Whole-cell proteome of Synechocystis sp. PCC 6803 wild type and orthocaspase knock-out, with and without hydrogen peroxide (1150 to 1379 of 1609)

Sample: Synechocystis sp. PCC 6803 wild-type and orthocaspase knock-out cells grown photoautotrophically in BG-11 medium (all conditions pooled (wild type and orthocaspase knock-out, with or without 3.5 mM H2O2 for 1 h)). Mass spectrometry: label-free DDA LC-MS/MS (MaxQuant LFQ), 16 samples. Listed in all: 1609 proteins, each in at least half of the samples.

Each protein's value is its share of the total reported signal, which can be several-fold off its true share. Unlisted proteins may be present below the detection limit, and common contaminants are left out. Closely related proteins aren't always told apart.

* UDP-N-acetylglucosamine 1-carboxyvinyltransferase (murA) [Q55673]  27 ppm
* CbiA domain-containing protein (BAD02093) [Q6YRW8]  27 ppm
* CbiC domain-containing protein (BAA18239) [P74152]  27 ppm
* NAD(P)H-quinone oxidoreductase chain 4-2 (ndhD2) [P72823]  27 ppm
* Sll1739 protein (BAA17425) [P73385]  27 ppm
* Putative nickel insertion protein (slr1411) [P72725]  27 ppm
* Response regulatory domain-containing protein (BAD01829) [Q6ZES1]  27 ppm
* Demethylphylloquinone reductase NdbB (ndbB) [P73735]  26 ppm
* TPR_REGION domain-containing protein (BAA17814) [P73762]  26 ppm
* Glucosylglycerol-phosphate phosphatase (stpA) [Q55034]  26 ppm
* Slr0937 protein (BAA18396) [P74302]  26 ppm
* Slr0872 protein (BAA17820) [P73768]  26 ppm
* Uncharacterized protein slr1819 (slr1819) [P73709]  26 ppm
* HTH OST-type domain-containing protein (BAA17667) [P73622]  26 ppm
* Sll0157 protein (BAA10074) [Q55571]  26 ppm
* 2-phytyl-1,4-naphtoquinone methyltransferase (menG) [P72818]  26 ppm
* Slr0168 protein (BAA10047) [Q55549]  26 ppm
* Peptidase_M50 domain-containing protein (BAA17624) [P73584]  26 ppm
* 5'-nucleotidase SurE (surE) [P74709]  26 ppm
* Chlorophyll a synthase (chlG) [Q55145]  25 ppm
* APH domain-containing protein (BAA17692) [P73647]  25 ppm
* Sll1466 protein (BAA17474) [P73434]  25 ppm
* Probable lactoylglutathione lyase (gloA) [Q55595]  25 ppm
* Slr1116 protein (BAA16631) [P72629]  25 ppm
* Slr0680 protein (BAA16961) [P72944]  25 ppm
* Glycos_transf_1 domain-containing protein (BAD01818) [Q6ZET2]  25 ppm
* UDP-N-acetylglucosamine--N-acetylmuramyl-(pentapeptide) pyrophosphoryl-undecaprenol N-acetylglucosamine transferase (murG) [P74657]  25 ppm
* Sll0008 protein (BAA10203) [Q55677]  25 ppm
* LmbP protein (lmbP) [P73753]  25 ppm
* Prephenate dehydratase (pheA) [P72808]  25 ppm
* Slr0818 protein (BAA18130) [P74054]  25 ppm
* 2-methyl-6-phytyl-1,4-hydroquinone methyltransferase (sll0418) [P74388]  25 ppm
* Coenzyme A biosynthesis bifunctional protein CoaBC (coaBC) [P73881]  25 ppm
* Sll0318 protein (BAA10160) [Q57473]  25 ppm
* tRNA modification GTPase MnmE (mnmE) [P73839]  24 ppm
* Transcription-repair-coupling factor (mfd) [Q55750]  24 ppm
* NAD kinase 2 (nadK2) [P74430]  24 ppm
* Sll0147 protein (BAA18555) [P74454]  24 ppm
* L-amino acid dehydrogenase (slr0782) [Q55629]  24 ppm
* Uma2 domain-containing protein (BAA17479) [P73439]  24 ppm
* LysM domain-containing protein (BAA17599) [P73559]  24 ppm
* Putative zinc metalloprotease slr1821 (slr1821) [P73714]  24 ppm
* DnAJ-like protein slr0093 (slr0093) [P50027]  24 ppm
* DUF4114 domain-containing protein (BAA18763) [P74647]  23 ppm
* Ssl0787 protein (BAA10245) [P72571]  23 ppm
* Glutamine amidotransferase type-1 domain-containing protein (BAA10835) [Q55488]  23 ppm
* Peptidase_M14 domain-containing protein (BAA17966) [P73902]  23 ppm
* FAD-binding PCMH-type domain-containing protein (glcE) [P72842]  23 ppm
* UDP-3-O-acyl-N-acetylglucosamine deacetylase (lpxC) [P72988]  23 ppm
* Slr0580 protein (BAA10501) [Q55407]  23 ppm
* Cas_APE2256 domain-containing protein (BAD01964) [Q6ZED6]  23 ppm
* Slr0773 protein (BAA10115) [Q55608]  23 ppm
* VOC domain-containing protein (BAA16801) [P72786]  23 ppm
* Slr0086 protein (BAA10560) [Q55807]  23 ppm
* Uncharacterized protein (BAD01898) [Q6ZEK2]  23 ppm
* Regulatory components of sensory transduction system (BAA17994) [P73928]  22 ppm
* Epimerase domain-containing protein (BAA10324) [Q55184]  22 ppm
* Slr0842 protein (BAA10527) [Q55427]  22 ppm
* ABC transporter domain-containing protein (BAA16749) [P72734]  22 ppm
* L-aspartate oxidase (nadB) [P74562]  22 ppm
* Hydrogenase maturation factor HypB (hypB) [P74218]  22 ppm
* Slr1928 protein (BAA18581) [P74480]  22 ppm
* Sll1775 protein (BAA17664) [P73619]  22 ppm
* DUF2470 domain-containing protein (BAA17155) [P73129]  22 ppm
* Sll1620 protein (BAA17778) [P73730]  22 ppm
* Sll1107 protein (BAA18838) [P74719]  22 ppm
* Putative ammonium transporter sll1017 (sll1017) [P72935]  22 ppm
* NAD kinase 1 (nadK1) [P73955]  22 ppm
* Uncharacterized thylakoid-associated protein sll0982 (sll0982) [P73152]  22 ppm
* SH3b domain-containing protein (BAA10038) [Q55541]  22 ppm
* Type I restriction enzyme R Protein (BAD02159) [Q6YRQ2]  22 ppm
* Uma2 domain-containing protein (BAA17184) [P73158]  22 ppm
* Sll1369 protein (BAA18262) [P74173]  22 ppm
* Methylenetetrahydrofolate--tRNA-(uracil-5-)-methyltransferase TrmFO (trmFO) [Q55692]  22 ppm
* Sll1656 protein (BAA16830) [P72815]  21 ppm
* GTPase Era (era) [Q55526]  21 ppm
* CRISPR type III-associated protein domain-containing protein (BAD01987) [Q6ZEB3]  21 ppm
* Uncharacterized protein sll0335 (sll0335) [Q55587]  21 ppm
* DAO domain-containing protein (BAA10155) [Q55639]  21 ppm
* Sll1166 protein (BAA18295) [P74204]  21 ppm
* AbfB domain-containing protein (abfB) [Q55841]  21 ppm
* Slr0243 protein (BAA16705) [P72698]  21 ppm
* Slr1195 protein (BAA17374) [P73343]  21 ppm
* Serine acetyltransferase (cysE) [P74089]  21 ppm
* Amino_oxidase domain-containing protein (BAA17516) [P73476]  21 ppm
* Chorismate mutase AroH (aroH) [Q55869]  21 ppm
* Sll1272 protein (BAA17582) [P73542]  21 ppm
* Uncharacterized protein slr0245 (slr0245) [P72702]  21 ppm
* Probable signal peptidase I-2 (lepB2) [P73157]  21 ppm
* VanY domain-containing protein (BAA10797) [Q55454]  21 ppm
* Uma2 domain-containing protein (BAA16862) [P72847]  21 ppm
* Probable nicotinate-nucleotide pyrophosphorylase [carboxylating] (nadC) [P74301]  21 ppm
* Sulfate-binding protein (sbpA) [Q01903]  21 ppm
* OmpR subfamily (BAA17444) [P73404]  20 ppm
* Slr1552 protein (BAA17486) [P73446]  20 ppm
* Arsenate reductase ArsI2 (arsI2/arsI1) [Q6YRW7]  20 ppm
* Poly(3-hydroxyalkanoate) polymerase subunit PhaC (phaC) [P73390]  20 ppm
* CYTH domain-containing protein (BAA10730) [Q55960]  20 ppm
* WD_REPEATS_REGION domain-containing protein (BAA10259) [Q55127]  20 ppm
* Nitrate import permease protein NrtB (nrtB) [P73451]  20 ppm
* COX1 domain-containing protein (ctaD) [P73907]  20 ppm
* Uncharacterized RNA pseudouridine synthase slr0361 (slr0361) [Q55578]  20 ppm
* Slr1505 protein (BAA18009) [P73943]  20 ppm
* ATP-dependent 6-phosphofructokinase 2 (pfkA2) [Q55988]  20 ppm
* Putative ORF1 (BAA10054) [Q55555]  20 ppm
* ATP_transf domain-containing protein (BAA10825) [Q55478]  19 ppm
* Ssr3341 protein (BAA18198) [P74112]  19 ppm
* DNA mismatch repair protein MutS (mutS) [P73769]  19 ppm
* ATP synthase subunit c (atpE) [P27182]  19 ppm
* Shikimate kinase (aroK) [P72796]  19 ppm
* PfkB domain-containing protein (cscK) [P73521]  19 ppm
* Slr7094 protein (BAD01996) [Q6ZEA4]  19 ppm
* Membrane bound protein LytR (lytR) [P74136]  19 ppm
* Slr0106 protein (BAA10638) [Q55877]  19 ppm
* ATP synthase subunit b' (atpF2) [P27183]  19 ppm
* PNP_UDP_1 domain-containing protein (BAA18214) [P74128]  19 ppm
* Beta-lactamase domain-containing protein (pbp) [P74200]  19 ppm
* Slr0913 protein (BAA10462) [Q55377]  19 ppm
* Urease accessory protein UreG (ureG) [P72955]  19 ppm
* 7-beta-(4-carbaxybutanamido)cephalosporanic acid acylase (BAA10098) [Q55592]  18 ppm
* M20_dimer domain-containing protein (ama) [P74654]  18 ppm
* Slr1035 protein (BAA17172) [P73146]  18 ppm
* Glyco_trans_2-like domain-containing protein (BAA17044) [P73024]  18 ppm
* Phosphoadenosine 5'-phosphosulfate reductase (cysH) [P72794]  18 ppm
* Probable copper-transporting ATPase PacS (pacS) [P73241]  18 ppm
* Metallophos domain-containing protein (BAA18237) [P74150]  18 ppm
* Isoprenyl transferase (uppS) [Q55482]  18 ppm
* Putative serine protease HhoB (hhoB) [P73940]  18 ppm
* ANK_REP_REGION domain-containing protein (ank) [P72763]  18 ppm
* Serine/threonine-protein kinase F (spkF) [P73469]  18 ppm
* Sll1524 protein (BAA18460) [P74365]  18 ppm
* Magnesium transport protein CorA (corA) [Q55481]  18 ppm
* Isopentenyl-diphosphate delta-isomerase (fni) [P74287]  18 ppm
* Putative carboxypeptidase slr1534 (slr1534) [P74220]  18 ppm
* Slr0468 protein (BAA10303) [Q55165]  18 ppm
* CheA like protein (BAA17198) [P73172]  17 ppm
* Sll1318 protein (BAA16748) [P72733]  17 ppm
* Sll0814 protein (BAA18118) [P74043]  17 ppm
* Carboxyl-terminal-processing protease (ctpA) [Q55669]  17 ppm
* S6PP domain-containing protein (BAA18419) [P74325]  17 ppm
* Methyltranfer_dom domain-containing protein (BAA17752) [P73705]  17 ppm
* Slr0589 protein (BAA18847) [P74727]  17 ppm
* Probable dual-specificity RNA methyltransferase RlmN (rlmN) [Q55880]  17 ppm
* Macro domain-containing protein (BAD02009) [Q6ZE91]  17 ppm
* Ribosomal silencing factor RsfS (rsfS) [P73658]  17 ppm
* Nudix hydrolase domain-containing protein (mutT) [P72658]  17 ppm
* Slr0149 protein (BAA18549) [P74448]  17 ppm
* Slr0184 protein (BAA10076) [Q55573]  17 ppm
* UPF0039 protein sll0451 (sll0451) [P74676]  17 ppm
* Slr0625 protein (BAA10627) [Q55868]  17 ppm
* TIR domain-containing protein (BAA18677) [P74570]  17 ppm
* DNA polymerase III subunit alpha (dnaE-N) [P74750]  17 ppm
* DAO domain-containing protein (BAA16941) [P72924]  16 ppm
* tRNA-specific 2-thiouridylase MnmA (mnmA) [P73755]  16 ppm
* Glutathione hydrolase proenzyme (ggt) [P74181]  16 ppm
* Uma2 domain-containing protein (BAA16589) [P72589]  16 ppm
* Uncharacterized protein slr1717 (slr1717) [P73846]  16 ppm
* Glutaminase (glsA) [P73903]  16 ppm
* Methyltransf_33 domain-containing protein (BAA17811) [P73759]  16 ppm
* CbiA domain-containing protein (BAD02023) [Q6ZE77]  16 ppm
* NmrA domain-containing protein (BAA10687) [Q55924]  16 ppm
* Nucleoid-associated protein slr1847 (slr1847) [P73057]  16 ppm
* Hybrid sensory kinase (BAA17885) [P73828]  16 ppm
* Ferredoxin (BAA17865) [P73811]  16 ppm
* Peptidase_M48 domain-containing protein (BAA18200) [P74114]  16 ppm
* Slr1232 protein (BAA17517) [P73477]  16 ppm
* MEKHLA domain-containing protein (BAA10025) [Q55530]  16 ppm
* Ribosome biogenesis GTPase A (BAA17949) [P73885]  16 ppm
* Slr0588 protein (BAA18846) [P74726]  16 ppm
* PINc domain-containing protein (BAD02106) [Q6YRV5]  16 ppm
* Uncharacterized protein (BAD01897) [Q6ZEK3]  16 ppm
* Regulatory components of sensory transduction system (BAA16805) [P72790]  15 ppm
* Slr0586 protein (BAA18842) [P74722]  15 ppm
* Slr0667 protein (BAA18691) [P74584]  15 ppm
* Uma2 domain-containing protein (BAA17108) [P73083]  15 ppm
* Sll1123 protein (BAA17369) [P73338]  15 ppm
* V4R domain-containing protein (BAA18544) [P74443]  15 ppm
* Acetate kinase (ackA) [P73162]  15 ppm
* Protein nucleotidyltransferase YdiU (ydiU) [P73436]  15 ppm
* Putative 8-amino-7-oxononanoate synthase (bioF) [P74770]  15 ppm
* Hybrid sensory kinase (BAA17993) [P73927]  15 ppm
* Slr0948 protein (BAA18409) [P74315]  15 ppm
* TGc domain-containing protein (BAA18082) [P74011]  15 ppm
* Lipase_3 domain-containing protein (BAA10581) [Q55826]  15 ppm
* Slr1394 protein (BAA17211) [P73185]  15 ppm
* BFN domain-containing protein (BAA17506) [P73466]  15 ppm
* HAMP domain-containing protein (BAA18661) [P74554]  15 ppm
* Slr0681 protein (BAA16962) [P72945]  15 ppm
* Histidine kinase domain-containing protein (BAA16743) [P72728]  15 ppm
* Periplasmic binding protein component of an ABC type zinc uptake transporter (zntC) [P73085]  15 ppm
* Probable glutaredoxin slr1562 (slr1562) [P74593]  15 ppm
* Ssl0788 protein (BAA10244) [P72570]  15 ppm
* NarL subfamily (BAA17732) [P73686]  15 ppm
* Slr1869 protein (BAA17666) [P73621]  14 ppm
* Putative dihydroflavonol 4-reductase (dfrA) [P73212]  14 ppm
* Lipase_GDSL domain-containing protein (BAA18404) [P74310]  14 ppm
* Slr0376 protein (BAA10096) [Q55590]  14 ppm
* Methyltransf_21 domain-containing protein (BAA18280) [P74191]  14 ppm
* Uncharacterized protein slr1261 (slr1261) [P73801]  14 ppm
* Sll1424 protein (BAA18010) [P73944]  14 ppm
* Uma2 domain-containing protein (BAA17973) [P73909]  14 ppm
* Slr1177 protein (BAA18823) [P74704]  14 ppm
* Uncharacterized protein slr1417 (slr1417) [P72731]  14 ppm
* dITP/XTP pyrophosphatase (slr0402) [P74432]  14 ppm
* Chaperone protein DnaJ 2 (dnaJ2) [P73097]  14 ppm
* CbiA domain-containing protein (BAD01836) [Q6ZER4]  14 ppm
* Slr0617 protein (BAA10615) [Q55858]  14 ppm
* Slr1572 protein (BAA18713) [P74605]  14 ppm
* Dioxygenase (BAA18465) [P74370]  14 ppm
* Transcriptional repressor NrdR (nrdR) [Q55622]  14 ppm
* UPF0053 protein sll0260 (sll0260) [P74409]  14 ppm
* Methionine aminopeptidase A (slr0918) [P53579]  14 ppm
* Recombination protein RecR (recR) [P74533]  14 ppm
* Ssl2717 protein (BAA18233) [P74146]  14 ppm
* ABC transmembrane type-1 domain-containing protein (BAA10513) [Q55416]  14 ppm
* DNA topoisomerase 4 subunit A (parC) [P73077]  14 ppm
* Sll0933 protein (BAA16881) [P72865]  14 ppm
* Uma2 domain-containing protein (BAA18096) [P74023]  14 ppm
* Sll1884 protein (BAA18207) [P74121]  14 ppm
* Slr1066 protein (BAA16918) [P72902]  14 ppm
* Sll1020 protein (BAA16947) [P72930]  14 ppm
* Zeaxanthin glucosyl transferase (crtX) [P72650]  14 ppm
* Sll5033 protein (BAD01803) [Q6ZEU7]  14 ppm
* Slr0882 protein (BAA17606) [P73566]  14 ppm
* Slr5088 protein (BAD01858) [Q6ZEP2]  14 ppm
* Slr1122 protein (BAA16647) [P72645]  14 ppm
* Slr1253 protein (BAA17846) [P73794]  13 ppm
* Peptide chain release factor 3 (prfC) [P73473]  13 ppm
* Methyltransf_11 domain-containing protein (erg6) [Q55809]  13 ppm
* Slr1918 protein (BAA17142) [P73116]  13 ppm